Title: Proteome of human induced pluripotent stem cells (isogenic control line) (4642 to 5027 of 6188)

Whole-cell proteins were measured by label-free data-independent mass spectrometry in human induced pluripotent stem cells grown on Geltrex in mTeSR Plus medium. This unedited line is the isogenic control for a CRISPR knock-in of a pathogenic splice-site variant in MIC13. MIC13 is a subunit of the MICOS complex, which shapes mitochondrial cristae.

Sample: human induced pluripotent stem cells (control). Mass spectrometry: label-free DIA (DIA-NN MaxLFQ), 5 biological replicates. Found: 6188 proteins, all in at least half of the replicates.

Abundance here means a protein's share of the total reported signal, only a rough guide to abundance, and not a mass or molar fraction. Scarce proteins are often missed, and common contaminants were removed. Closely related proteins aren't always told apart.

Gene	Description	Share (ppm)	Found in
ZNF250	Zinc finger protein 250	19	5/5
ING1	Inhibitor of growth protein 1	19	5/5
PNKP	Bifunctional polynucleotide phosphatase/kinase	19	5/5
VANGL1	Vang-like protein 1	19	5/5
NUS1	Dehydrodolichyl diphosphate synthase complex subunit NUS1	19	5/5
HAUS5	HAUS augmin-like complex subunit 5	19	5/5
TFIP11	Tuftelin-interacting protein 11	19	5/5
HOOK2	Protein Hook homolog 2	19	5/5
TAF7	Transcription initiation factor TFIID subunit 7	19	5/5
INTS10	Integrator complex subunit 10	19	5/5
CIAO2A	Cytosolic iron-sulfur assembly component 2A	19	5/5
CDK13	Cyclin-dependent kinase 13	19	5/5
TAPBP	Tapasin	19	5/5
RFWD3	E3 ubiquitin-protein ligase RFWD3	19	5/5
ARHGEF40	Rho guanine nucleotide exchange factor 40	19	5/5
SHC1	SHC-transforming protein 1	19	5/5
POLE2	DNA polymerase epsilon subunit 2	19	5/5
MED29	Mediator of RNA polymerase II transcription subunit 29	19	5/5
GTF2H4	General transcription factor IIH subunit 4	19	5/5
INTS6	Integrator complex subunit 6	19	5/5
TTI2	TELO2-interacting protein 2	19	5/5
TBCC	Tubulin-specific chaperone C	19	3/5
FNDC3A	Fibronectin type-III domain-containing protein 3A	19	5/5
SEC14L1	SEC14-like protein 1	19	4/5
DPH6	Diphthine--ammonia ligase	19	5/5
RNF170	E3 ubiquitin-protein ligase RNF170	19	5/5
RMND1	Required for meiotic nuclear division protein 1 homolog	19	3/5
HOOK3	Protein Hook homolog 3	19	5/5
UTP25	U3 small nucleolar RNA-associated protein 25 homolog	19	5/5
ANKHD1	Ankyrin repeat and KH domain-containing protein 1	19	5/5
SCARB1	Scavenger receptor class B member 1	19	3/5
TWNK	Twinkle mtDNA helicase	19	5/5
DIS3L2	DIS3-like exonuclease 2	19	5/5
RASA1	Ras GTPase-activating protein 1	19	5/5
MICB	MHC class I polypeptide-related sequence B	19	5/5
TPST1	Protein-tyrosine sulfotransferase 1	19	4/5
TTC5	Tetratricopeptide repeat protein 5	19	5/5
BCAR1	Breast cancer anti-estrogen resistance protein 1	19	5/5
KTI12	Protein KTI12 homolog	19	4/5
FAM83F	Protein FAM83F	19	5/5
ACAD10	Acyl-CoA dehydrogenase family member 10	19	5/5
WDR20	WD repeat-containing protein 20	19	4/5
PMM2	Phosphomannomutase 2	19	3/5
RABEP2	Rab GTPase-binding effector protein 2	19	5/5
C1GALT1	Glycoprotein-N-acetylgalactosamine 3-beta-galactosyltransferase 1	19	5/5
RHOC	Rho-related GTP-binding protein RhoC	19	3/5
PRAG1	Inactive tyrosine-protein kinase PRAG1	19	5/5
URB1	Nucleolar pre-ribosomal-associated protein 1	19	5/5
ZNF845	Zinc finger protein 845	19	5/5
EXOG	Nuclease EXOG, mitochondrial	19	5/5
VSIG10	V-set and immunoglobulin domain-containing protein 10	19	5/5
MPG	DNA-3-methyladenine glycosylase	19	5/5
DNAJC21	DnaJ homolog subfamily C member 21	19	3/5
WNK3	Serine/threonine-protein kinase WNK3	19	5/5
NIBAN1	Protein Niban 1	19	5/5
TNFRSF10B	Tumor necrosis factor receptor superfamily member 10B	19	5/5
ZNF90	Zinc finger protein 90	19	5/5
GALNT17	Polypeptide N-acetylgalactosaminyltransferase 17	19	5/5
OVCA2	Esterase OVCA2	19	5/5
POP5	Ribonuclease P/MRP protein subunit POP5	19	5/5
OTUD4	OTU domain-containing protein 4	19	5/5
ZNF12	Zinc finger protein 12	19	5/5
WDR89	WD repeat-containing protein 89	19	4/5
POLR2G	DNA-directed RNA polymerase II subunit RPB7	19	5/5
KIF16B	Kinesin-like protein KIF16B	18	5/5
RB1CC1	RB1-inducible coiled-coil protein 1	18	5/5
LNPK	Endoplasmic reticulum junction formation protein lunapark	18	5/5
PMS1	PMS1 protein homolog 1	18	5/5
ARHGAP21	Rho GTPase-activating protein 21	18	5/5
MACROD1	ADP-ribose glycohydrolase MACROD1	18	5/5
NEK9	Serine/threonine-protein kinase Nek9	18	5/5
ASL	Argininosuccinate lyase	18	4/5
BCAP29	B-cell receptor-associated protein 29	18	5/5
TBL1X	F-box-like/WD repeat-containing protein TBL1X	18	5/5
TAOK2	Serine/threonine-protein kinase TAO2	18	4/5
ANK2	Ankyrin-2	18	5/5
PLEKHM2	Pleckstrin homology domain-containing family M member 2	18	5/5
THADA	tRNA (32-2'-O)-methyltransferase regulator THADA	18	5/5
ELMO2	Engulfment and cell motility protein 2	18	5/5
POMT1	Protein O-mannosyl-transferase 1	18	5/5
FBXO22	F-box only protein 22	18	4/5
RPTOR	Regulatory-associated protein of mTOR	18	5/5
SUMF1	Formylglycine-generating enzyme	18	5/5
NME7	Nucleoside diphosphate kinase homolog 7	18	4/5
MTR	Methionine synthase	18	5/5
RAB39B	Ras-related protein Rab-39B	18	5/5
VPS52	Vacuolar protein sorting-associated protein 52 homolog	18	5/5
PURA	Transcriptional activator protein Pur-alpha	18	5/5
CRYZL1	Quinone oxidoreductase-like protein 1	18	5/5
ZFAND3	AN1-type zinc finger protein 3	18	4/5
TRAPPC6B	Trafficking protein particle complex subunit 6B	18	4/5
LRP10	Low-density lipoprotein receptor-related protein 10	18	5/5
STEAP3	Metalloreductase STEAP3	18	5/5
TCTN3	Tectonic-3	18	5/5
SNIP1	Smad nuclear-interacting protein 1	18	4/5
PDLIM2	PDZ and LIM domain protein 2	18	5/5
TKFC	Triokinase/FMN cyclase	18	5/5
RAB11FIP4	Rab11 family-interacting protein 4	18	5/5
ZNF689	Zinc finger protein 689	18	5/5
GATD1	Glutamine amidotransferase-like class 1 domain-containing protein 1	18	5/5
BRAP	BRCA1-associated protein	18	4/5
TRIM26	Tripartite motif-containing protein 26	18	4/5
WRNIP1	ATPase WRNIP1	18	5/5
ABCD4	Lysosomal cobalamin transporter ABCD4	18	5/5
SMG9	Nonsense-mediated mRNA decay factor SMG9	18	5/5
COX19	Cytochrome c oxidase assembly protein COX19	18	5/5
NODAL	Nodal homolog	18	5/5
SHOC2	Leucine-rich repeat protein SHOC-2	18	5/5
TTC7A	Tetratricopeptide repeat protein 7A	18	5/5
JTB	Protein JTB	18	5/5
BAZ1B	Tyrosine-protein kinase BAZ1B	18	5/5
AGPAT2	1-acyl-sn-glycerol-3-phosphate acyltransferase beta	18	5/5
APOOL	MICOS complex subunit MIC27	18	5/5
TRUB1	Pseudouridylate synthase TRUB1	18	5/5
MED16	Mediator of RNA polymerase II transcription subunit 16	18	5/5
UBXN6	UBX domain-containing protein 6	18	4/5
BAG5	BAG family molecular chaperone regulator 5	18	5/5
EMB	Embigin	18	4/5
CTDSPL2	CTD small phosphatase-like protein 2	18	5/5
PDCL	Phosducin-like protein	18	5/5
CSK	Tyrosine-protein kinase CSK	18	5/5
RRAS	Ras-related protein R-Ras	18	5/5
PBX2	Pre-B-cell leukemia transcription factor 2	18	5/5
GEMIN8	Gem-associated protein 8	18	5/5
MEGF10	Multiple epidermal growth factor-like domains protein 10	18	5/5
RRP36	Ribosomal RNA processing protein 36 homolog	18	5/5
USP8	Ubiquitin carboxyl-terminal hydrolase 8	18	5/5
MPHOSPH8	M-phase phosphoprotein 8	18	5/5
ZNF432	Zinc finger protein 432	18	5/5
IKBKG	NF-kappa-B essential modulator	18	5/5
RBM7	RNA-binding protein 7	18	5/5
FLYWCH2	FLYWCH family member 2	18	5/5
KDM6A	Lysine-specific demethylase 6A	18	5/5
CYB5R2	NADH-cytochrome b5 reductase 2	18	5/5
PPM1A	Protein phosphatase 1A	18	5/5
COX16	Cytochrome c oxidase assembly protein COX16 homolog, mitochondrial	18	4/5
HLA-E	HLA class I histocompatibility antigen, alpha chain E	18	4/5
RNASEH1	Ribonuclease H1	18	5/5
C1orf43	Protein C1orf43	18	5/5
AFTPH	Aftiphilin	18	5/5
CASKIN2	Caskin-2	18	5/5
TK1	Thymidine kinase, cytosolic	18	5/5
THBS2	Thrombospondin-2	18	5/5
PANK1	Pantothenate kinase 1	18	4/5
ZNF622	Cytoplasmic 60S subunit biogenesis factor ZNF622	18	5/5
KDM5B	Lysine-specific demethylase 5B	18	5/5
RCOR1	REST corepressor 1	18	5/5
MAD2L2	Mitotic spindle assembly checkpoint protein MAD2B	18	5/5
FHL1	Four and a half LIM domains protein 1	18	5/5
SPINDOC	Spindlin interactor and repressor of chromatin-binding protein	18	5/5
ZNF496	Zinc finger protein 496	18	5/5
RTCA	RNA 3'-terminal phosphate cyclase	18	5/5
ENPP4	Bis(5'-adenosyl)-triphosphatase ENPP4	17	5/5
N4BP2	NEDD4-binding protein 2	17	5/5
ZDHHC22	Palmitoyltransferase ZDHHC22	17	4/5
HEXIM1	Protein HEXIM1	17	5/5
TBPL1	TATA box-binding protein-like 1	17	5/5
PAXBP1	PAX3- and PAX7-binding protein 1	17	5/5
TRAPPC13	Trafficking protein particle complex subunit 13	17	4/5
WDR24	GATOR2 complex protein WDR24	17	5/5
LRRC8D	Volume-regulated anion channel subunit LRRC8D	17	5/5
TCF4	Transcription factor 4	17	5/5
RBM22	Pre-mRNA-splicing factor RBM22	17	5/5
CNKSR2	Connector enhancer of kinase suppressor of ras 2	17	5/5
RNGTT	mRNA-capping enzyme	17	5/5
MTM1	Myotubularin	17	5/5
HMBS	Porphobilinogen deaminase	17	5/5
DNTTIP1	Deoxynucleotidyltransferase terminal-interacting protein 1	17	5/5
PTP4A2	Protein tyrosine phosphatase type IVA 2	17	5/5
MSRB2	Methionine-R-sulfoxide reductase B2, mitochondrial	17	5/5
THAP4	Peroxynitrite isomerase THAP4	17	5/5
CHMP7	Charged multivesicular body protein 7	17	5/5
USP48	Ubiquitin carboxyl-terminal hydrolase 48	17	5/5
MEX3A	RNA-binding protein MEX3A	17	5/5
CEP76	Centrosomal protein of 76 kDa	17	5/5
TOP3B	DNA topoisomerase 3-beta-1	17	5/5
HPS6	BLOC-2 complex member HPS6	17	5/5
LMTK2	Serine/threonine-protein kinase LMTK2	17	5/5
ZNF143	Zinc finger protein 143	17	5/5
MLH1	DNA mismatch repair protein Mlh1	17	5/5
GOLT1B	Vesicle transport protein GOT1B	17	5/5
BRD3	Bromodomain-containing protein 3	17	4/5
DYNC1LI2	Cytoplasmic dynein 1 light intermediate chain 2	17	5/5
MEX3D	RNA-binding protein MEX3D	17	5/5
PHKG2	Phosphorylase b kinase gamma catalytic chain, liver/testis isoform	17	5/5
YIF1A	Protein YIF1A	17	5/5
TINF2	TERF1-interacting nuclear factor 2	17	4/5
NLRX1	NLR family member X1	17	5/5
OXSR1	Serine/threonine-protein kinase OSR1	17	5/5
ARHGAP23	Rho GTPase-activating protein 23	17	5/5
SLC27A1	Long-chain fatty acid transport protein 1	17	3/5
OSBPL5	Oxysterol-binding protein-related protein 5	17	5/5
PPP1R21	Protein phosphatase 1 regulatory subunit 21	17	3/5
UNC5B	Netrin receptor UNC5B	17	5/5
TMEM129	E3 ubiquitin-protein ligase TM129	17	5/5
MYL6B	Myosin light chain 6B	17	4/5
JAK1	Tyrosine-protein kinase JAK1	17	5/5
DPP7	Dipeptidyl peptidase 2	17	5/5
EFHD2	EF-hand domain-containing protein D2	17	4/5
PLPP3	Phospholipid phosphatase 3	17	5/5
ASMTL	Probable bifunctional dTTP/UTP pyrophosphatase/methyltransferase protein	17	5/5
ACSL1	Long-chain-fatty-acid--CoA ligase 1	17	5/5
CNTN1	Contactin-1	17	5/5
RAB19	Ras-related protein Rab-19	17	5/5
UBXN8	UBX domain-containing protein 8	17	5/5
SENP2	Sentrin-specific protease 2	17	5/5
CDCA3	Cell division cycle-associated protein 3	17	5/5
CRELD1	Protein disulfide isomerase CRELD1	17	5/5
HERC5	E3 ISG15--protein ligase HERC5	17	5/5
C11orf54	Ester hydrolase C11orf54	17	5/5
WDR11	WD repeat-containing protein 11	17	5/5
NHLRC2	NHL repeat-containing protein 2	17	5/5
AFF1	AF4/FMR2 family member 1	17	5/5
EIF4G3	Eukaryotic translation initiation factor 4 gamma 3	17	5/5
ETV6	Transcription factor ETV6	17	5/5
UCKL1	Uridine-cytidine kinase-like 1	17	5/5
ZNF697	Zinc finger protein 697	17	5/5
PKN3	Serine/threonine-protein kinase N3	17	5/5
RPL26L1	Ribosomal protein uL24-like	17	3/5
CELF2	CUGBP Elav-like family member 2	17	5/5
SHROOM3	Protein Shroom3	17	5/5
SETD2	Histone-lysine N-methyltransferase SETD2	17	5/5
DHRS3	Short-chain dehydrogenase/reductase 3	17	3/5
PCSK5	Proprotein convertase subtilisin/kexin type 5	17	5/5
TTI1	TELO2-interacting protein 1 homolog	17	5/5
GSE1	Genetic suppressor element 1	17	5/5
TRMT11	tRNA (guanine(10)-N(2))-methyltransferase TRMT11	17	5/5
MTFR2	Mitochondrial fission regulator 2	17	5/5
GHITM	Growth hormone-inducible transmembrane protein	17	5/5
NRF1	Nuclear respiratory factor 1	17	5/5
ZC3H8	Zinc finger CCCH domain-containing protein 8	17	5/5
PDLIM4	PDZ and LIM domain protein 4	17	4/5
CRLF3	Cytokine receptor-like factor 3	17	5/5
ZCCHC17	Zinc finger CCHC domain-containing protein 17	17	5/5
RASA3	Ras GTPase-activating protein 3	17	5/5
PARG	Poly(ADP-ribose) glycohydrolase	17	5/5
KIF13B	Kinesin-like protein KIF13B	17	5/5
MARS2	Methionine--tRNA ligase, mitochondrial	17	5/5
PEX6	Peroxisomal ATPase PEX6	17	5/5
UBA52	Ubiquitin-ribosomal protein eL40 fusion protein	17	5/5
SH3BGRL	Adapter SH3BGRL	17	5/5
SLC39A7	Zinc transporter SLC39A7	16	4/5
PYCR3	Pyrroline-5-carboxylate reductase 3	16	3/5
HEATR5B	HEAT repeat-containing protein 5B	16	5/5
STAG1	Cohesin subunit SA-1	16	5/5
ZFYVE1	Zinc finger FYVE domain-containing protein 1	16	5/5
ZFYVE26	Zinc finger FYVE domain-containing protein 26	16	5/5
CRACD	Capping protein-inhibiting regulator of actin dynamics	16	5/5
DCTN5	Dynactin subunit 5	16	5/5
GNPNAT1	Glucosamine 6-phosphate N-acetyltransferase	16	5/5
TRIML2	Probable E3 ubiquitin-protein ligase TRIML2	16	5/5
IFT122	Intraflagellar transport protein 122 homolog	16	5/5
SKA3	Spindle and kinetochore-associated protein 3	16	5/5
XYLT2	Xylosyltransferase 2	16	5/5
PDK1	[Pyruvate dehydrogenase (acetyl-transferring)] kinase isozyme 1, mitochondrial	16	5/5
CLK2	Dual specificity protein kinase CLK2	16	5/5
NUBP1	Cytosolic Fe-S cluster assembly factor NUBP1	16	5/5
SELENOO	Protein adenylyltransferase SelO, mitochondrial	16	5/5
CIBAR1	CBY1-interacting BAR domain-containing protein 1	16	5/5
COP1	E3 ubiquitin-protein ligase COP1	16	5/5
TUBB4A	Tubulin beta-4A chain	16	4/5
ATG16L1	Autophagy-related protein 16-1	16	5/5
ERI1	3'-5' exoribonuclease 1	16	5/5
PRDM10	PR domain zinc finger protein 10	16	3/5
COMT	Catechol O-methyltransferase	16	5/5
RNF213	E3 ubiquitin-protein ligase RNF213	16	5/5
PPAN	Suppressor of SWI4 1 homolog	16	5/5
NELL2	Protein kinase C-binding protein NELL2	16	5/5
MAGED1	Melanoma-associated antigen D1	16	5/5
SMG5	Nonsense-mediated mRNA decay factor SMG5	16	5/5
ZNF185	Zinc finger protein 185	16	3/5
DHRS1	Dehydrogenase/reductase SDR family member 1	16	4/5
PLEKHF2	Pleckstrin homology domain-containing family F member 2	16	5/5
CDC7	Cell division cycle 7-related protein kinase	16	5/5
OLFML3	Olfactomedin-like protein 3	16	5/5
SNX33	Sorting nexin-33	16	5/5
CNOT4	CCR4-NOT transcription complex subunit 4	16	5/5
LRRC8E	Volume-regulated anion channel subunit LRRC8E	16	5/5
TRA2A	Transformer-2 protein homolog alpha	16	5/5
CCDC85C	Coiled-coil domain-containing protein 85C	16	4/5
DLGAP4	Disks large-associated protein 4	16	5/5
LRP4	Low-density lipoprotein receptor-related protein 4	16	5/5
DOCK4	Dedicator of cytokinesis protein 4	16	5/5
CMBL	Carboxymethylenebutenolidase homolog	16	5/5
EHD2	EH domain-containing protein 2	16	5/5
ITGA1	Integrin alpha-1	16	5/5
CCDC127	Coiled-coil domain-containing protein 127	16	4/5
NCOA2	Nuclear receptor coactivator 2	16	4/5
AS3MT	Arsenite methyltransferase	16	5/5
NSRP1	Nuclear speckle splicing regulatory protein 1	16	5/5
TBC1D22A	TBC1 domain family member 22A	16	5/5
SCLY	Selenocysteine lyase	16	5/5
XYLT1	Xylosyltransferase 1	16	5/5
TMCC1	Transmembrane and coiled-coil domains protein 1	16	4/5
TSKU	Tsukushi	16	5/5
DPH5	Diphthine methyl ester synthase	16	4/5
CHST9	Carbohydrate sulfotransferase 9	16	4/5
CIB1	Calcium and integrin-binding protein 1	16	4/5
KCTD12	BTB/POZ domain-containing protein KCTD12	16	5/5
STK3	Serine/threonine-protein kinase 3	16	5/5
WDFY3	WD repeat and FYVE domain-containing protein 3	16	5/5
PRKACB	cAMP-dependent protein kinase catalytic subunit beta	16	5/5
ESPL1	Separin	16	5/5
STX16	Syntaxin-16	16	5/5
POMP	Proteasome maturation protein	16	5/5
PRELID1	PRELI domain-containing protein 1, mitochondrial	16	5/5
SNX18	Sorting nexin-18	16	5/5
STK11IP	Serine/threonine-protein kinase 11-interacting protein	16	5/5
TAF8	Transcription initiation factor TFIID subunit 8	16	3/5
TOX4	TOX high mobility group box family member 4	16	5/5
KBTBD7	Kelch repeat and BTB domain-containing protein 7	16	5/5
NAXD	ATP-dependent (S)-NAD(P)H-hydrate dehydratase	16	5/5
PECR	Peroxisomal trans-2-enoyl-CoA reductase	16	5/5
DHPS	Deoxyhypusine synthase	16	5/5
ISY1	Pre-mRNA-splicing factor ISY1 homolog	16	5/5
RAB39A	Ras-related protein Rab-39A	16	5/5
ASAP2	Arf-GAP with SH3 domain, ANK repeat and PH domain-containing protein 2	16	5/5
MLLT10	Protein AF-10	16	4/5
EFR3A	Protein EFR3 homolog A	16	5/5
CLSPN	Claspin	16	5/5
STAT2	Signal transducer and activator of transcription 2	16	5/5
NHLRC3	NHL repeat-containing protein 3	16	4/5
PXMP2	Peroxisomal membrane protein 2	16	3/5
LRIG1	Leucine-rich repeats and immunoglobulin-like domains protein 1	16	5/5
RNF130	E3 ubiquitin-protein ligase RNF130	16	4/5
TRIM21	E3 ubiquitin-protein ligase TRIM21	16	4/5
NR2F6	Nuclear receptor subfamily 2 group F member 6	16	5/5
RABGAP1	Rab GTPase-activating protein 1	16	5/5
ARAF	Serine/threonine-protein kinase A-Raf	16	5/5
DSE	Dermatan-sulfate epimerase	16	5/5
GTF2H3	General transcription factor IIH subunit 3	16	5/5
STMN3	Stathmin-3	16	5/5
PHLDB1	Pleckstrin homology-like domain family B member 1	16	5/5
SMAP1	Stromal membrane-associated protein 1	16	4/5
FAM32A	Protein FAM32A	16	5/5
CA5B	Carbonic anhydrase 5B, mitochondrial	16	4/5
N4BP3	NEDD4-binding protein 3	16	5/5
PYGL	Glycogen phosphorylase, liver form	16	5/5
TMEM132A	Transmembrane protein 132A	16	5/5
MKLN1	Muskelin	16	5/5
SMG8	Nonsense-mediated mRNA decay factor SMG8	16	5/5
AGL	Glycogen debranching enzyme	16	5/5
HAUS7	HAUS augmin-like complex subunit 7	16	5/5
XRCC4	DNA repair protein XRCC4	15	5/5
VAMP4	Vesicle-associated membrane protein 4	15	4/5
CCDC25	Coiled-coil domain-containing protein 25	15	5/5
PPIL3	Peptidyl-prolyl cis-trans isomerase-like 3	15	5/5
CAMSAP1	Calmodulin-regulated spectrin-associated protein 1	15	5/5
ARHGAP32	Rho GTPase-activating protein 32	15	5/5
SP1	Transcription factor Sp1	15	5/5
CEP44	Centrosomal protein of 44 kDa	15	4/5
FAM83B	Protein FAM83B	15	5/5
LOXL2	Lysyl oxidase homolog 2	15	5/5
USP47	Ubiquitin carboxyl-terminal hydrolase 47	15	5/5
RTEL1	Regulator of telomere elongation helicase 1	15	4/5
CHMP4A	Charged multivesicular body protein 4a	15	5/5
ERVMER34-1	Endogenous retroviral envelope protein HEMO	15	5/5
ADAM15	Disintegrin and metalloproteinase domain-containing protein 15	15	5/5
ANTXR1	Anthrax toxin receptor 1	15	5/5
HIC2	Hypermethylated in cancer 2 protein	15	5/5
CSNK1E	Casein kinase I isoform epsilon	15	5/5
RNFT1	E3 ubiquitin-protein ligase RNFT1	15	5/5
SLC7A11	Cystine/glutamate transporter	15	5/5
EGFR	Epidermal growth factor receptor	15	5/5
B4GALT7	Beta-1,4-galactosyltransferase 7	15	5/5
USE1	Vesicle transport protein USE1	15	5/5
FKBP15	FK506-binding protein 15	15	5/5
CEP41	Centrosomal protein of 41 kDa	15	5/5
RAPGEF6	Rap guanine nucleotide exchange factor 6	15	5/5
NSL1	Kinetochore-associated protein NSL1 homolog	15	5/5
DUSP12	Dual specificity protein phosphatase 12	15	5/5
TCEAL4	Transcription elongation factor A protein-like 4	15	5/5
HMGN1	Non-histone chromosomal protein HMG-14	15	5/5
PIGU	GPI-anchor transamidase component PIGU	15	5/5
ZNF84	Zinc finger protein 84	15	5/5
TGFBRAP1	Transforming growth factor-beta receptor-associated protein 1	15	5/5
UAP1	UDP-N-acetylhexosamine pyrophosphorylase	15	5/5
ANKZF1	tRNA endonuclease ANKZF1	15	5/5
TRIM3	Tripartite motif-containing protein 3	15	5/5
CARD19	Caspase recruitment domain-containing protein 19	15	5/5
COPS7A	COP9 signalosome complex subunit 7a	15	5/5
DYRK1A	Dual specificity tyrosine-phosphorylation-regulated kinase 1A	15	3/5
SYNRG	Synergin gamma	15	3/5
EEF1AKMT4	EEF1A lysine methyltransferase 4	15	4/5
STIM1	Stromal interaction molecule 1	15	5/5
EIF1	Eukaryotic translation initiation factor 1	15	5/5